# Polar metabolites in liver of chow-fed male C57BL/6J mice (targeted HILIC LC-MS/MS, negative mode)

Male C57BL/6J mice were fed a standard chow control diet for 30 weeks from 8 weeks of age, as controls in a comparison of high-fat, high-sucrose and combined Western-style diets. Livers were clamp-frozen at cull, and polar metabolites were extracted with methanol, water and chloroform. Organic acids, sugar phosphates, nucleotides, bile acids and cofactors were then measured by targeted hydrophilic-interaction chromatography with tandem mass spectrometry in negative ion mode.

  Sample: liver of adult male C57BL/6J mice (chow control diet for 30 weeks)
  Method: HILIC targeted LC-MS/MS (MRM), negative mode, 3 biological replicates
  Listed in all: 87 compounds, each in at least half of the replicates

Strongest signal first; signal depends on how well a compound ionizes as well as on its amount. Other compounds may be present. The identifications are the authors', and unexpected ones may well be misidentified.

  Taurodeoxycholic acid
  AMP
  ATP
  2-Ketohexanoic acid
  Thiamine pyrophosphate
  Glyceraldehyde
  Malonic acid
  Succinic acid
  Lactic acid
  Glutathione disulfide
  Fumaric acid
  Arachidonic acid
  ADP
  3-Hydroxyanthranilic acid
  3-Hydroxykynurenine
  Citraconic acid
  N-Carbamoylaspartic acid
  NADPH
  2-Aminoadipic acid
  2-Hydroxy-2-methylbutyric acid
  Xanthosine
  Erythrose 4-phosphate
  2-Oxodecanoic acid
  Xanthine
  cAMP
  3-Hydroxy-3-methylglutaryl-CoA
  Allantoin
  Malonyl-CoA
  Pyruvic acid
  Glucose 6-phosphate
  2-Isopropylmalic acid
  Glucose
  Cholesterol sulfate
  Ascorbic acid
  Taurine
  Phylloquinone
  Uridine
  Biotin
  Fructose 6-phosphate
  CAR 5:0;DC
  NADP+
  2-Hydroxyglutaric acid
  Guanidinoacetic acid
  Nicotinic acid
  Oxaloacetic acid
  UDP-N-acetylglucosamine
  Cholic acid
  Ribose 5-phosphate
  Hyocholic acid
  Rhamnose
  Glyceraldehyde 3-phosphate
  4-Hydroxyphenylacetic acid
  Uracil
  Pyroglutamic acid
  Kynurenine
  3-Methyl-2-oxobutyric acid
  Isocitric acid
  Thymidine
  Nicotinamide
  Argininosuccinic acid
  S-Adenosylhomocysteine
  Inosine
  Ureidopropionic acid
  Phenyllactic acid
  Kynurenic acid
  Mevalonic acid
  Pyrophosphate
  NAD+
  2-Methylacetoacetic acid
  Malic acid
  Homogentisic acid
  Acetyl-CoA
  Saccharopine
  N-Acetylalanine
  Phenylpyruvic acid
  4-Aminobenzoic acid
  2-Oxobutyric acid
  Uric acid
  Phosphoenolpyruvic acid
  5-Hydroxyindoleacetic acid
  Citric acid
  Fructose 1,6-bisphosphate
  Quercetin
  NADH
  Aconitic acid
  3-Hydroxybutyric acid
  Prephenic acid

Adenine nucleotides (AMP and ATP) and thiamine pyrophosphate are among the strongest signals. A taurine-conjugated bile acid ranks first, consistent with the liver's role in bile acid conjugation. Citric and malic acid have no quantified share here, so the panel gives only a partial view of the TCA cycle.